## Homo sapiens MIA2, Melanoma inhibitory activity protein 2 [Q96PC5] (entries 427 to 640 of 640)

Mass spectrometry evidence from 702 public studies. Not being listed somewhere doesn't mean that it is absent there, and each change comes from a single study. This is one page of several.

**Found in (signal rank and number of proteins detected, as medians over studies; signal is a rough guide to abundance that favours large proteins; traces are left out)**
1BR3-hTERT cells [no. 4000 of 7400 (1 study)]
LPS141 cells [no. 3800 of 6600 (1 study)]
jejunal mucosa [no. 3800 of 6400 (1 study)]
memory T cells [no. 3500 of 5500 (1 study)]
SK-N-BE(2) cells [no. 3800 of 6600 (2 studies, 2600 to 5100)]
HBEC3-KT cells [no. 3200 of 4600 (1 study)]
MV4-11 cells [no. 4000 of 7000 (4 studies, 2200 to 4500)]
white matter [no. 4000 of 6900 (1 study)]
iPSC-derived midbrain progenitor cells [no. 3900 of 6700 (1 study)]
melanoma [no. 4100 of 7300 (1 study)]
HFFF-TERT fibroblasts (Homo sapiens with human cytomegalovirus) [no. 3700 of 5800 (1 study)]
hippocampal graft (Homo sapiens with Mus musculus) [no. 4300 of 7600 (1 study)]
lung endothelial cells [no. 4600 of 8500 (1 study)]
left ventricle [no. 3900 of 6200 (3 studies, 2800 to 4300)]
medulloblastoma tumor [no. 4500 of 8300 (1 study)]
MCF7 and T47D cells [no. 4300 of 7400 (1 study)]
vertebra [no. 3800 of 5700 (1 study)]
Ewing sarcoma cells [no. 4300 of 7300 (1 study)]
iPSC-derived astrocytes [no. 4100 of 6800 (4 studies, 2800 to 4900)]
HAP1 cells [no. 4200 of 7100 (4 studies, 1300 to 5500)]
HFFF2 cells (Homo sapiens with Human betaherpesvirus 5) [no. 4200 of 6800 (1 study)]
lung adenocarcinoma cells [no. 4200 of 7100 (2 studies, 3100 to 5400)]
interventricular septum [no. 3700 of 5400 (1 study)]
OVCAR-8 cells [no. 3900 of 6000 (1 study)]
brain endothelial cells [no. 4700 of 8500 (1 study)]
pelvis [no. 3800 of 5400 (1 study)]
brain [no. 4100 of 6300 (1 study)]
low-grade serous ovarian carcinoma cell lines [no. 3800 of 5500 (1 study)]
SNU-C5 cells (Homo sapiens with Escherichia coli) [no. 4900 of 9100 (1 study)]
SW480 cells [no. 4700 of 8200 (4 studies, 3500 to 5700)]
thoracic aorta [no. 4300 of 6800 (1 study)]
kidney endothelial cells [no. 4800 of 8500 (1 study)]
medulloblastoma [no. 4600 of 7700 (2 studies, 4500 to 4700)]
jejunal enteroids [no. 4400 of 6700 (1 study)]
SW620 cells [no. 4400 of 6800 (3 studies, 3300 to 4500)]
SNU-C5 cells [no. 4800 of 8000 (1 study)]
A2780 cells [no. 4700 of 7300 (3 studies, 2600 to 5000)]
IMR-90 cells [no. 5000 of 8500 (1 study)]
SK-MEL-2 cells [no. 4500 of 6600 (1 study)]
iPSC-derived astrocytes (Homo sapiens with JC polyomavirus) [no. 4900 of 7600 (1 study)]
iPSC-derived neurons [no. 4900 of 7400 (2 studies, 4600 to 5200)]
neural progenitor cells [no. 5000 of 7500 (2 studies, 4700 to 5200)]
iPSC-derived dopaminergic neurons [no. 5800 of 8800 (1 study)]

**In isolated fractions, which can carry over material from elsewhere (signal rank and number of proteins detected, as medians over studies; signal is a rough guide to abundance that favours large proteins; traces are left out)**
HEK293T cells, REEP5-positive ER membrane vesicles [no. 86 of 3700 (1 study)]
HEK293T cells, SEC61b-positive ER membrane vesicles [no. 170 of 1700 (1 study)]
lung adenocarcinoma cell lines, membranes [no. 260 of 2200 (1 study)]
retinal pigment epithelium, mitochondria-enriched fraction [no. 360 of 4100 (1 study)]
HEK293T cells, microsomes [no. 680 of 6400 (1 study)]
liver, microsomes [no. 580 of 3800 (1 study)]
PC-3 cells, membranes [no. 640 of 4600 (1 study)]
HepG2 cells, mitochondria [no. 460 of 1700 (1 study)]
MDS-L cells, nucleus [no. 620 of 2400 (1 study)]
liver, low-speed pellet [no. 1100 of 3600 (1 study)]
glioblastoma cells, mitochondria-associated membranes [no. 1900 of 7500 (1 study)]
A549 cells, early endosomes (Homo sapiens with Influenza A virus) [no. 1900 of 7400 (1 study)]

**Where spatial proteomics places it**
endoplasmic reticulum [Flp-In 293 cells, MRC-5 cells, HFFF2 cells, fibroblasts, U2OS cells, liver, HEK293 cells, SGBS adipocytes, CFBE41o- cells, A549 cells]

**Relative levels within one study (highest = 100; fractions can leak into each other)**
biliary tract cancer cell lines 100, prostate cancer cell lines 86, esophagus cancer cell lines 81, liver cancer cell lines 77, down to autonomic ganglia cancer cell lines 35
SUM185PE cells 100, HCC1937 cells 88, MDA-MB-453 cells 85, MDA-MB-468 cells 57, down to HCC2157 cells 40
hepatocytes 100, Kupffer cells 27, hepatic stellate cells 14, liver sinusoidal endothelial cells 5
KG-1a cells 100, HL-60 cells 96, OCI-AML5 cells 95, ML-2 cells 94, down to PLB-985 cells 32
TT cells 100, SU.86.86 cells 51, KYSE-270 cells 30, COR-L24 cells 27
Huh7 cells 100, HuH-1 cells 70, Hep3B cells 56, HepG2 cells 53, down to HLF cells 14
AsPC-1 cells 100, MIA PaCa-2 cells 90, HPAC cells 81, SW1990 cells 58, down to PANC-1 cells 40
Huh7 cells 100, HuH-1 cells 70, Hep3B cells 55, HepG2 cells 53, down to PH5CH-LTm cells 7
fractions of HEK293T cells: REEP5-positive ER membrane vesicles 100, microsomes 10, whole 3
fractions of HEK293T cells: SEC61b-positive ER membrane vesicles 100, microsomes 28, whole 10

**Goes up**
6 Gy irradiation (48 h) vs untreated, in PBRM1 knockout cells, in human 1BR3-hTERT immortalized fibroblasts: 1.4× (n=2)
dBET6-resistant vs parental, in human A1847 ovarian cancer cells: 1.5× (n=4)
osteogenic induction for 14 days vs growth medium (day 0), mock control cells, in human ASC/TERT1 adipose-derived mesenchymal stem cells carrying an empty vector: 1.7× (n=3)
SARS-CoV-2 infection vs mock, in primary human brain astrocytes cultured from healthy cortical tissue: 1.3× (n=3)
HIV-1 and SARS-CoV-2 co-infection vs mock, in primary human brain astrocytes cultured from healthy cortical tissue: 1.4× (n=3)
triple-negative breast tumor vs matched adjacent non-tumor tissue, in surgically resected breast tissue from patients with triple-negative breast cancer: 1.8× (n=9)
interferon gamma (600 ng/ml, 48 h) vs DMSO vehicle control, in colorectal cancer patient-derived organoid cells expanded in culture: 1.5× (n=3)
GC7 vs untreated, in human DU145 prostate cancer cells: 1.5× (n=3)
doxycycline-induced SPG7 E409Q vs uninduced (DMSO), in human HEK cells with inducible His-tagged SPG7: 1.6× (n=5)
HCMV infection (72 h) vs mock, in ZAP knockout cells, in human HFF-1 foreskin fibroblasts: 1.7× (n=4)
narciclasine (24 h) vs DMSO, in human HMC3 microglial cells: 1.6× (n=3)
ionizing radiation-induced senescence vs proliferating cells, in human hTERT RPE-1 retinal pigment epithelial cells: 1.7× (n=4)
replicative senescent vs proliferative, in NP-40-insoluble fraction of human IMR90 lung fibroblasts: 1.9× (n=4)
serum starvation (0.01% FBS, 1 day) vs complete medium, in proliferative early-passage human IMR90 lung fibroblasts: 1.8× (n=3)
induced hepatocytes vs iPSCs, both control, in induced hepatocytes differentiated from human iPSCs in culture vs human induced pluripotent stem cells: 1.8× (n=5)
day 17 of differentiation vs day 0, in human induced pluripotent stem cells differentiated into keratinocytes in culture: 1.6× (n=5)
day 11 of differentiation vs day 0 iPSCs, in human Ff-I01 iPSCs differentiated into hepatocyte-like cells in 2D culture: 4.3× (n=3)
day 13 of differentiation vs day 0 iPSCs, in human Ff-I01 iPSCs differentiated into hepatocyte-like cells in 2D culture: 14× (n=3)
day 17 of differentiation vs day 0 iPSCs, in human Ff-I01 iPSCs differentiated into hepatocyte-like cells in 2D culture: 47× (n=2)
day 21 of differentiation vs day 0 iPSCs, in human Ff-I01 iPSCs differentiated into hepatocyte-like cells in 2D culture: 39× (n=3)
apical-out suspension culture vs Matrigel culture, both in differentiation medium for 6 days, in human jejunal enteroids derived from adult stem cells: 2× (n=4)
activation for 18 h vs unstimulated, in human Jurkat T cells: 1.6× (n=3)
chronic BRAF-inhibitor resistant vs parental, both DMSO-treated, in human K029A melanoma cells: 1.9× (n=3)
10 nM R1881 vs ethanol vehicle, in human LNCaP cells grown in charcoal-stripped serum medium: 1.7× (n=3)
compound T (48 h) vs DMSO, in human LNCaP cells: 2.9× (n=3)
STARD7 shRNA knockdown vs control shRNA, in human MCF7 breast cancer cells: 1.6× (n=3)
long-term estrogen-deprived (LTED) vs parental, both serum-starved and unstimulated, in human MCF7 breast cancer cells: 1.5× (n=3)
long-term estrogen-deprived (LTED) cells in their own estrogen-free medium vs parental cells in normal medium, in human MCF7 breast cancer cells: 1.7× (n=3)
JPH203 vs untreated, in human MIA PaCa-2 pancreatic cancer cells: 1.4× (n=3)
E14 (1 µM, 18 h) vs DMSO, in human MM.1S multiple myeloma cells: 2.2× (n=4)
interferon gamma (M1 polarisation) vs M-CSF-only control, in surface proteins of human monocyte-derived macrophages differentiated in culture from CD14+ blood monocytes: 2.8× (n=2)
doxycycline-induced CDS2 knockout vs DMSO vehicle, in human OMM2.5 uveal melanoma cells expressing Cas9 with a doxycycline-inducible CDS2 sgRNA: 1.8× (n=3)
BCL2 inhibitor (72 h) vs DMSO, in human high-grade serous ovarian cancer cells: 1.8× (n=3)
long-term zinc treatment vs untreated, in human PC-3 prostate cancer cells: 2.2× (n=3)
compound T (48 h) vs DMSO, in human PC3 cells: 1.7× (n=3)
β-boswellic acid (50 µM, 48 h) vs untreated, in human PC-3 prostate cancer cells: 2× (n=3)
10 µM TBBPA vs DMSO (4 days), in in vitro differentiated human SGBS adipocytes: 1.6× (n=4)
10 µM TBBPA vs DMSO (8 days), in in vitro differentiated human SGBS adipocytes: 2× (n=4)
10 µM TCBPA vs DMSO (8 days), in in vitro differentiated human SGBS adipocytes: 2.1× (n=4)
differentiation for 10 days vs undifferentiated, wild type, in human SH-SY5Y neuroblastoma cells: 2.6× (n=3)
PMA-differentiated M0 macrophages vs undifferentiated THP-1 monocytes, in PMA-differentiated human THP-1 macrophages vs human THP-1 cells: 1.5× (n=3)
temozolomide for 6 days vs untreated, in human U251 glioblastoma cells under continuous temozolomide treatment: 1.6× (n=5)

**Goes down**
Y-39983 ROCK inhibitor (1 µM, 48 h) vs vehicle control, in human ARPE-19 retinal pigment epithelial cells: 1.8× (n=3)
BT-549 triple-negative breast cancer cells vs non-tumorigenic MCF-10A cells, in human BT-549 breast cancer cells vs human MCF-10A breast epithelial cells: 2.6× (n=9)
cortical organoids (IDMA medium) vs undifferentiated iPSCs, in 10-week cortical organoids differentiated from human induced pluripotent stem cells vs human induced pluripotent stem cells (UCLiOO017-A-1 line): 2× (n=3)
cortical organoids (BrainPhys medium) vs undifferentiated iPSCs, in 10-week cortical organoids differentiated from human induced pluripotent stem cells vs human induced pluripotent stem cells (UCLiOO017-A-1 line): 2.1× (n=3)
invasive carcinoma vs FOXJ1-negative epithelium, in laser-microdissected epithelial cells from human fallopian tube lesions and high-grade serous carcinoma: 1.6× (n=6)
MG132 vs DMSO in cysteine-free medium, in human HEK293T cells: 2.2× (n=4)
HNF4A DNA-binding domain deletion vs wild type, at day 9, in hepatic progenitor cells (day 9 of differentiation) derived from human embryonic stem cells: 2× (n=4)
HNF4A DNA-binding domain deletion vs wild type, at day 16, in immature hepatocytes (day 16 of differentiation) derived from human embryonic stem cells: 2× (n=4)
day 28 of neuronal differentiation vs undifferentiated iPSCs, in human KOLF2.1J iPSCs differentiated into neurons in culture: 1.9× (n=5)
hepatocellular carcinoma tumor vs matched adjacent non-tumor tissue, in liver tissue of hepatocellular carcinoma patients: 1.6× (n=8)
severe alcohol-related hepatitis vs healthy liver, in RIPA-insoluble protein fraction of human liver tissue: 2.7× (n=11)
MDA-MB-231 triple-negative breast cancer cells vs non-tumorigenic MCF-10A cells, in human MDA-MB-231 breast cancer cells vs human MCF-10A breast epithelial cells: 1.7× (n=9)
radioresistant vs parental (radiosensitive), in human MDA-MB-231 triple-negative breast cancer cells: 1.5× (n=3)
LPS (100 ng/ml, 4 h) vs unstimulated, in CD14+ monocytes purified from human peripheral blood and cultured 4 h in RPMI with 5% FCS: 2× (n=5)
pancreatoblastoma vs normal, in formalin-fixed paraffin-embedded pancreas tissue from people: 3.2× (n=9)
pancreatic ductal adenocarcinoma vs normal, in formalin-fixed paraffin-embedded pancreas tissue from people: 3.8× (n=9)
pancreatoblastoma vs acinar cell carcinoma, in formalin-fixed paraffin-embedded pancreas tissue from people: 2.5× (n=10)
STAU1 knockdown vs control, in human RD embryonal rhabdomyosarcoma cells: 2.5× (n=3)
48 h after enzymatic dissociation vs undissociated monolayer, in human induced pluripotent stem cell-derived retinal pigment epithelium monolayers: 1.3× (n=3)

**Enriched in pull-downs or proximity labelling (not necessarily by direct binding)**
calnexin-HA pull-down vs untagged-cell pull-down, mock-infected, in anti-HA pull-downs of ER-enriched post-mitochondrial fractions from human A549 cells: 14× (n=6)
PIH1D1 BioID vs EGFP BioID, with FBS, in streptavidin pull-downs of BioID-labelled proteins from human Flp-In T-REx 293 cells: quantified only in PIH1D1 FBS (n=3)
PIH1D1 BioID vs EGFP BioID, starvation, in streptavidin pull-downs of BioID-labelled proteins from human Flp-In T-REx 293 cells: 3.1× (n=3)
APEX2-SEC12 vs APEX2 alone, in parental cells, in human 293T cells expressing APEX2 alone or APEX2-tagged ER exit site components: quantified only in PAR SEC12 (n=4)
APEX2-SEC13 vs APEX2 alone, in parental cells, in human 293T cells expressing APEX2 alone or APEX2-tagged ER exit site components: quantified only in PAR SEC13 (n=4)
APEX2-SEC23B vs APEX2 alone, in parental cells, in human 293T cells expressing APEX2 alone or APEX2-tagged ER exit site components: quantified only in PAR SEC23B (n=4)
APEX2-SEC24A vs APEX2 alone, in parental cells, in human 293T cells expressing APEX2 alone or APEX2-tagged ER exit site components: quantified only in PAR SEC24A (n=4); this study has 7 more such comparisons
APEX2-HspB2 with equimolar HspB3 vs APEX2-NLS control, in streptavidin pull-downs of biotinylated proteins from human HEK293T cells: 2.6× (n=2)
PLD3-FLAG pull-down vs untagged PLD3 control, in anti-FLAG pull-downs from human HEK293T cells co-expressing PLD3 and FICD: 200× (n=3)
IRE1α-TurboID vs V5-TurboID control, both with DMSO, in streptavidin pull-downs of biotinylated proteins from human HMC-1.2 mast cell leukemia cells expressing IRE1α-TurboID vs streptavidin pull-downs of biotinylated proteins from human HMC-1.2 mast cell leukemia cells expressing V5-TurboID: quantified only in IRE1a DMSO (n=3)
IRE1α-TurboID vs V5-TurboID control, both with tunicamycin, in streptavidin pull-downs of biotinylated proteins from human HMC-1.2 mast cell leukemia cells expressing IRE1α-TurboID vs streptavidin pull-downs of biotinylated proteins from human HMC-1.2 mast cell leukemia cells expressing V5-TurboID: 8.4× (n=3)
wild-type envelope pull-down vs control pull-down, in anti-FLAG pull-downs from human Huh7 cells expressing FLAG-tagged dengue virus envelope protein: 16× (n=3)
E273T envelope pull-down vs control pull-down, in anti-FLAG pull-downs from human Huh7 cells expressing FLAG-tagged dengue virus envelope protein: 12× (n=3)
GFP-TSPN6 pull-down vs GFP alone, in anti-GFP pull-downs from human MCF-7 cells overexpressing GFP-tagged proteins vs anti-GFP pull-downs from human MCF-7 cells overexpressing GFP: 9.3× (n=4)
IFNAR1-TurboID vs Lyn11-GFP-TurboID, no IFN-α2, in streptavidin pull-downs of biotinylated proteins from human MRC-5/hTERT lung fibroblasts expressing TurboID fusions: quantified only in IFNAR1 0 min (n=2)
IFNAR1-TurboID vs Lyn11-GFP-TurboID, both with IFN-α2 for 20 min, in streptavidin pull-downs of biotinylated proteins from human MRC-5/hTERT lung fibroblasts expressing TurboID fusions: quantified only in IFNAR1 20 min (n=3)
IFNAR1-TurboID vs Lyn11-GFP-TurboID, both with IFN-α2 for 60 min, in streptavidin pull-downs of biotinylated proteins from human MRC-5/hTERT lung fibroblasts expressing TurboID fusions: quantified only in IFNAR1 60 min (n=3)
anti-KMT9α pull-down vs rabbit IgG, in anti-rabbit IgG and antibody pull-downs from human PC-3M prostate cancer cells: quantified only in KMT9α IP (n=3)
OB-b3 probe vs parent compound OB-b alone, in streptavidin-type (NeutrAvidin) enrichment of probe-labelled proteins from human SJSA-1 cells: quantified only in probe (n=4)
TRF2 ChIP vs IgG ChIP, in anti-telomere-factor ChIP pull-downs of crosslinked chromatin from human U2OS cells: quantified only in TRF2 ChIP (n=4)
TRF2 ChIP vs IgG ChIP, in anti-TRF2 ChIP from crosslinked human U2OS cells vs anti-IgG ChIP from crosslinked human U2OS cells: quantified only in TRF2 ChIP (n=4)

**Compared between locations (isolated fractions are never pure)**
late vs early endosomes, infected without amphotericin B, in Homo sapiens A549 cells: 1.7× lower (n=3)
membrane/organelle fraction vs cytosol, resting cells, in Homo sapiens CD4+ T cells: 4.2× higher (n=3)
nuclear fraction vs cytoplasmic fraction, in Homo sapiens HEK293F cells: 3× higher (n=4)
microsomes vs cell lysate, in human HEK293T cells expressing cleavable epitope-tagged REEP5: 2.6× higher (n=3)
microsomes vs cell lysate, in human HEK293T cells expressing cleavable epitope-tagged SEC61b: 2.3× higher (n=3)
hepatic stellate cells vs hepatocytes, in Homo sapiens: 6.8× lower (n=3)
HepG2 cells vs PH5CH hepatocytes, in Homo sapiens: 3.5× higher (n=3)
liver sinusoidal endothelial cells vs hepatocytes, in Homo sapiens: 18× lower (n=3)
stroma vs tumor epithelium, in Homo sapiens: 3.1× lower (n=15)
RKO cells vs iPSCs, in Homo sapiens: 1.4× higher (n=3)

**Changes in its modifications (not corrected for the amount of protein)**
S1125 phosphorylation (Q96PC5): hypoxia and glucose deprivation vs normoxia and glucose-replete, in human 5637 bladder cancer cells: 2.6× higher (n=3)
S1125 phosphorylation (Q96PC5): 10% serum (10 min) vs untreated, in human HaCaT cells: 3.9× lower (n=4)
S1125 phosphorylation (Q96PC5): 10% serum (10 min) vs untreated, in human MIA PaCa-2 cells: 2.3× lower (n=4)
S1125 phosphorylation (Q96PC5): 10% serum (10 min) vs untreated, in human ML-1 cells: 8.7× lower (n=4)
S1125 and/or S1130 phosphorylation (Q96PC5): 2 µM rosiglitazone vs solvent control, in differentiated human SGBS adipocytes at day 12: quantified only in solvent (n=4)
S1125 and/or S1130 phosphorylation (Q96PC5): differentiated adipocytes (solvent) vs preadipocytes, in differentiated human SGBS adipocytes at day 12 vs human SGBS preadipocytes: quantified only in solvent (n=4)
S1130 phosphorylation (Q96PC5): 10% serum (10 min) vs untreated, in human HaCaT cells: 1.7× higher (n=4)
S1144 phosphorylation (Q96PC5): 500 nM HSND80 (24 h) vs DMSO, in human MDA-MB-231 breast cancer cells: 2× higher (n=4)
S1144 phosphorylation (Q96PC5): vvDD-IL2 vaccinia virus infection vs mock, in human PANC-1 pancreatic carcinoma cells: 1.4× lower (n=4)
S1144 phosphorylation (Q96PC5): okadaic acid vs untreated, in human retinal pigment epithelial cells: 1.8× lower (n=3)
S1144 phosphorylation (Q96PC5): DYRK1B-SFB overexpression (doxycycline, 36 h) vs DYRK1B control line, in human RPE1 epithelial cells: 1.7× higher (n=2)
S1144 phosphorylation (Q96PC5): DYRK1A(WT)-SFB overexpression vs parental, in human RPE-1 retinal pigment epithelial cells: 2.7× higher (n=4)
S1144 phosphorylation (Q96PC5): kinase-dead DYRK1A(K188R)-SFB vs wild-type DYRK1A-SFB overexpression, in human RPE-1 retinal pigment epithelial cells: 3.1× lower (n=4)
S1156 phosphorylation (Q96PC5): 10% serum (10 min) vs untreated, in human BT-474 cells: 1.7× lower (n=4)
S1156 phosphorylation (Q96PC5): 10% serum (10 min) vs untreated, in human DLD-1 cells: 1.9× lower (n=4)
S1156 phosphorylation (Q96PC5): 10% serum (10 min) vs untreated, in human HaCaT cells: 2.5× lower (n=4)
S1156 phosphorylation (Q96PC5): 10% serum (10 min) vs untreated, in human ML-1 cells: 3.8× lower (n=4)
S1156 phosphorylation (Q96PC5): vvDD-IL2 vaccinia virus infection vs mock, in human PANC-1 pancreatic carcinoma cells: 2.2× higher (n=4)
S1167 phosphorylation (Q96PC5): 10% serum (10 min) vs untreated, in human cardiac myocytes (HCM) in culture: 2.3× lower (n=4)
S1167 phosphorylation (Q96PC5): 10% serum (10 min) vs untreated, in human DLD-1 cells: 1.6× lower (n=4)
S1167 phosphorylation (Q96PC5): 10% serum (10 min) vs untreated, in human ML-1 cells: 1.8× lower (n=4)
S1167 phosphorylation (Q96PC5): DYRK1B-SFB overexpression (doxycycline, 36 h) vs DYRK1B control line, in human RPE1 epithelial cells: 3.3× higher (n=2)
S1185 phosphorylation (Q96PC5): 10% serum (10 min) vs untreated, in human HaCaT cells: 9× lower (n=4)
S1198 and/or S1204 phosphorylation (Q96PC5): 2 µM rosiglitazone vs solvent control, in differentiated human SGBS adipocytes at day 12: quantified only in solvent (n=4)
S1202 and/or S1204 phosphorylation (Q96PC5): activation for 6 h vs unstimulated, in human Jurkat T cells: 2× higher (n=3)
S1204 phosphorylation (Q96PC5): 10% serum (10 min) vs untreated, in human DLD-1 cells: 1.7× higher (n=4)
S1204 phosphorylation (Q96PC5): 10% serum (10 min) vs untreated, in human HaCaT cells: 4.4× higher (n=4)
S1243 phosphorylation (Q96PC5): hypoxia and glucose deprivation vs normoxia and glucose-replete, in human 5637 bladder cancer cells: 1.8× higher (n=3)
S1243 phosphorylation (Q96PC5): 10% serum (10 min) vs untreated, in human cardiac myocytes (HCM) in culture: 1.6× lower (n=4)
S1243 phosphorylation (Q96PC5): vvDD-IL2 vaccinia virus infection vs mock, in human PANC-1 pancreatic carcinoma cells: 1.3× lower (n=4)
S1243 phosphorylation (Q96PC5): 2 µM rosiglitazone vs solvent control, in differentiated human SGBS adipocytes at day 12: 3.1× lower (n=4)
S1243 phosphorylation (Q96PC5): differentiated adipocytes (solvent) vs preadipocytes, in differentiated human SGBS adipocytes at day 12 vs human SGBS preadipocytes: 3.1× higher (n=4)
S1243 phosphorylation (Q96PC5): 10 µM L41 (72 h) vs untreated, in human U251 glioblastoma cells: 1.7× lower (n=4)
S1243 phosphorylation (Q96PC5): 10 µM ALGERNON (72 h) vs untreated, in human U251 glioblastoma cells: 2.2× lower (n=4)
S1255 phosphorylation (Q96PC5): 30 min anti-IgM stimulation vs unstimulated, both with DMSO solvent, in human BL-2 Burkitt lymphoma cells: 2.9× lower (n=2)
S1255 phosphorylation (Q96PC5): 10% serum (10 min) vs untreated, in human BT-474 cells: 1.6× lower (n=4)
S1255 phosphorylation (Q96PC5): cisplatin for 24 h vs untreated, V5-CT45 cells, in human OVCAR5 ovarian cancer cells: 2.1× lower (n=4)
S1255 phosphorylation (Q96PC5): vvDD-IL2 vaccinia virus infection vs mock, in human PANC-1 pancreatic carcinoma cells: 1.6× lower (n=4)
S1255 phosphorylation (Q96PC5): 2 µM rosiglitazone vs solvent control, in differentiated human SGBS adipocytes at day 12: 10× higher (n=4)
S745 phosphorylation (Q96PC5): cisplatin for 24 h vs untreated, V5 control cells, in human OVCAR5 ovarian cancer cells: 2× lower (n=4)
S745 phosphorylation (Q96PC5): cisplatin for 24 h vs untreated, V5-CT45 cells, in human OVCAR5 ovarian cancer cells: 2.3× lower (n=4)
S745 phosphorylation (Q96PC5): DYRK1A(WT)-SFB overexpression vs parental, in human RPE-1 retinal pigment epithelial cells: 2.2× lower (n=4)
S745 phosphorylation (Q96PC5): kinase-dead DYRK1A(K188R)-SFB vs wild-type DYRK1A-SFB overexpression, in human RPE-1 retinal pigment epithelial cells: 1.7× higher (n=4)
S747 phosphorylation (Q96PC5): Salmonella infection (30 min) vs uninfected, in human HCT116 cells: 1.5× higher (n=3)
S747 phosphorylation (Q96PC5): Salmonella infection (2 h) vs uninfected, in human HCT116 cells: 1.7× higher (n=3)
T1118 phosphorylation (Q96PC5): vvDD-IL2 vaccinia virus infection vs mock, in human PANC-1 pancreatic carcinoma cells: 1.3× higher (n=4)
T1179 phosphorylation (Q96PC5): 10% serum (10 min) vs untreated, in human BT-474 cells: 2.3× lower (n=4)
T1191 phosphorylation (Q96PC5): 10% serum (10 min) vs untreated, in human HaCaT cells: 6.3× lower (n=4)
T1200 and/or S1202 phosphorylation (Q96PC5): 2 µM rosiglitazone vs solvent control, in differentiated human SGBS adipocytes at day 12: quantified only in solvent (n=4)
Y1111 phosphotyrosine (Q96PC5): BTK L528W vs wild-type BTK, both DMSO-treated, in human TMD8 lymphoma cells expressing BTK: 1.5× higher (n=2)
Y1111 phosphotyrosine (Q96PC5): pirtobrutinib vs DMSO in wild-type BTK cells, in human TMD8 lymphoma cells expressing BTK: 1.7× lower (n=2)
Y1111 phosphotyrosine (Q96PC5): pirtobrutinib vs DMSO in BTK L528W cells, in human TMD8 lymphoma cells expressing BTK: 1.4× lower (n=3)
Y1127 phosphorylation (Q96PC5): 10% serum (10 min) vs untreated, in human cardiac myocytes (HCM) in culture: 3.1× lower (n=4)
Y1127 phosphorylation (Q96PC5): 10% serum (10 min) vs untreated, in human HaCaT cells: 31× lower (n=4)
Y1127 phosphotyrosine (Q96PC5): BTK L528W vs wild-type BTK, both DMSO-treated, in human TMD8 lymphoma cells expressing BTK: 1.4× higher (n=2)
Y1127 phosphotyrosine (Q96PC5): pirtobrutinib vs DMSO in BTK L528W cells, in human TMD8 lymphoma cells expressing BTK: 2.1× lower (n=3)